## Neurod2 – Neurogenic differentiation factor, Rattus norvegicus

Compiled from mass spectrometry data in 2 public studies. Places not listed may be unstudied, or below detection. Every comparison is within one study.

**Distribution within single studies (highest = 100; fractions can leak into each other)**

* fractions of INS-1E cells: nucleus 100, whole 11, membranes 7

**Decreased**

* hippocampus of 8.5-month-old male rats; NHE6 knockout vs wild type: 1.3× (n=7)

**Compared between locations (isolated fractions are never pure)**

* Rattus norvegicus INS-1E cells; nucleus vs total lysate: 8.6× higher (n=3)